# Homo sapiens RTL8A Retrotransposon Gag-like protein 8A

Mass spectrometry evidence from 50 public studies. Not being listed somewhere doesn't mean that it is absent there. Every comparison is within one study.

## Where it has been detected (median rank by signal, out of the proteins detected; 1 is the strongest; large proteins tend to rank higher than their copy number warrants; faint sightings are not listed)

• iPSC-derived midbrain dopaminergic neurons | rank 1500 of 6800 (2 studies, 650 to 2400)
• LGG275 astrocytoma cells | rank 1500 of 5300 (1 study)
• telencephalic organoids | rank 2100 of 5900 (1 study)
• Flp-In 293 cells | rank 2600 of 7700 (1 study)
• HEK293 Flp-In cells | rank 2900 of 8400 (1 study)
• induced neurons | rank 2800 of 7000 (2 studies, 2700 to 3000)
• HAP1 cells | rank 2900 of 7100 (3 studies, 2200 to 3200)
• neural progenitor cells | rank 2800 of 5700 (1 study)
• cortical organoids | rank 2600 of 4900 (1 study)
• PC-3 cells | rank 3600 of 7900 (2 studies, 2900 to 4200)
• MDA-MB-231 cells | rank 3400 of 6700 (2 studies, 2800 to 4000)
• U2OS cells | rank 4200 of 9300 (2 studies, 4000 to 4500)
• neurons | rank 3400 of 5800 (1 study)
• double-positive cells | rank 3500 of 5800 (1 study)
• prostate cancer cells | rank 4500 of 9600 (1 study)
• HEK293T cells | rank 4300 of 8500 (2 studies, 3900 to 4700)
• A549 cells | rank 4100 of 7600 (4 studies, 3900 to 4700)
• NCI-H660 cells | rank 4600 of 9500 (1 study)
• LNCaP cells | rank 4300 of 7700 (2 studies, 3600 to 5100)
• SH-SY5Y cells | rank 4500 of 8500 (4 studies, 4100 to 6000)
• induced pluripotent stem cells | rank 4500 of 7700 (2 studies, 3800 to 5200)
• RCC4 cells | rank 4300 of 6300 (1 study)
• MEL202 R625G-DEG cells | rank 4800 of 7900 (1 study)
• H1299 cells | rank 4800 of 7500 (2 studies, 4300 to 5400)
• BE(2)-C cells | rank 4800 of 7400 (1 study)
• BT-549 cells | rank 4900 of 7500 (1 study)
• MCF-7 cells | rank 5200 of 7900 (4 studies, 1500 to 5900)
• kidney tubular epithelial cells | rank 5800 of 9200 (1 study)
• Merkel cell carcinoma xenograft tumor (Homo sapiens with Mus musculus) | rank 7200 of 11000 (1 study)

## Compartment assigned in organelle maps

• cytosol | SGBS preadipocytes

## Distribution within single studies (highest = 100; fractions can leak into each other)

• thyroid cancer cells 100, central nervous system cancer cell lines 81, soft tissue cancer cell lines 81, pleura cancer cell lines 78, down to large intestine cancer cell lines 17
• HLE cells 100, HLF cells 46, PH5CH hepatocytes 38, Hep3B cells 37, down to HuH-6 cells 8
• HLE cells 100, HLF cells 46, PH5CH cells 37, Hep3B cells 37, down to Huh-6 cells 8

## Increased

• human 22Rv1 prostate cancer cells vs human RWPE-1 benign prostate epithelial cells | 22Rv1 prostate cancer cells vs benign RWPE-1 cells, both in MEM | 6.9× (n=3)
• human HEK293T cells | NDUFB10 knockout vs wild type | 1.6× (n=3)
• proliferative early-passage human IMR90 lung fibroblasts | Inflachromene (5 days) vs untreated | 1.5× (n=3)
• proliferative early-passage human IMR90 lung fibroblasts | DMAG-17 (3 days) vs untreated | 1.5× (n=3)
• human IMR90 lung fibroblasts | 8 uM Bortezomib (4 h) vs untreated, proliferative cells | 2.3× (n=4)
• human IMR90 lung fibroblasts | 8 uM Bortezomib (4 h) vs untreated, senescent cells | 2.3× (n=4)
• H9 human embryonic stem cells differentiating into induced neurons by NGN2 induction | day 6 vs day 0 of neuronal differentiation | 1.7× (n=2)
• H9 human embryonic stem cells differentiating into induced neurons by NGN2 induction | day 8 vs day 0 of neuronal differentiation | 2.2× (n=2)
• H9 human embryonic stem cells differentiating into induced neurons by NGN2 induction | day 10 vs day 0 of neuronal differentiation | 2.2× (n=2)
• H9 human embryonic stem cells differentiating into induced neurons by NGN2 induction | day 12 vs day 0 of neuronal differentiation | 2.2× (n=2)
• human iPSC-derived cells carrying doxycycline-inducible NGN2, cultured feeder-free | day 7 of neuronal induction vs undifferentiated iPSCs | 2.1× (n=3)
• human iPSC-derived cells carrying doxycycline-inducible NGN2, cultured feeder-free | day 14 of neuronal induction vs undifferentiated iPSCs | 2.3× (n=3)
• human KOLF2.1J iPSCs differentiated into neurons in culture | day 14 of neuronal differentiation vs undifferentiated iPSCs | 2.3× (n=5)
• human LNCaP prostate cancer cells vs human RWPE-1 benign prostate epithelial cells | LNCaP prostate cancer cells vs benign RWPE-1 cells, both in MEM | 3.9× (n=3)
• human LUHMES cells differentiated towards neurons in culture | day 15 of differentiation vs day 0, wild type | 2.7× (n=3)
• human MCF7 breast cancer cells | long-term estrogen-deprived (LTED) vs parental, both serum-starved and unstimulated | 2× (n=3)
• human MCF7 breast cancer cells | long-term estrogen-deprived (LTED) cells in their own estrogen-free medium vs parental cells in normal medium | 2.4× (n=3)
• human MCF7 breast cancer cells | tamoxifen-resistant (TAMR) cells with 4-hydroxytamoxifen vs parental cells in normal medium | 2.3× (n=3)
• human PC3 prostate cancer cells vs human RWPE-1 benign prostate epithelial cells | PC3 prostate cancer cells vs benign RWPE-1 cells, both in MEM | 6× (n=3)
• human PSN1 pancreatic cancer cells | JNJ-64619178 plus indisulam (96 h) vs DMSO | 1.6× (n=8)
• human RWPE-1 benign prostate epithelial cells | KSFM vs MEM culture medium in RWPE-1 cells | 1.5× (n=3)
• human SH-SY5Y neuroblastoma cells | differentiated vs undifferentiated, wild type | 2.8× (n=3)
• human naive pluripotent stem cells differentiated in 2D culture toward trophectoderm | 2% DMSO vs N2B27 medium without DMSO | 1.6×

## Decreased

• human A549 lung epithelial cells | A. baumannii outer membrane vesicles (100 μg/ml, 3 h) vs PBS | 1.5× (n=5)
• human Calu-3 cells | SARS-CoV-2 infection (24 h) vs mock | 1.4× (n=3)
• human HCT116 cells with auxin-inducible degron-tagged UPF1 | auxin-induced UPF1 depletion (24 h) vs DMSO | 1.5× (n=4)
• human HEK293 Flp-In T-REx cells with tetracycline-induced KRAS-APEX2 fusion | KRAS G13D vs wild-type KRAS expression | 2× (n=3)
• human HEK293 wild-type cells | hypoxia (1% O2, 1 week) vs normoxia (21% O2) | 2.2× (n=3)
• human HL-60 acute myeloid leukemia cells | venetoclax-azacitidine resistant subline vs parental | quantified only in parental (n=4)
• human LNCaP cells | compound T (48 h) vs DMSO | 1.5× (n=3)
• human LX-2 hepatic stellate cell line lysates | TGF-β1 vs untreated | 1.5× (n=6)

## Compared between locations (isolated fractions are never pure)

• sorted cells of the IDH1-mutant astrocytoma-derived line LGG275 after growth factor withdrawal | CD44-negative GLAST-negative oligodendrocyte-like cells vs CD44-positive GLAST-positive astrocyte-like cells | 2.3× lower (n=3)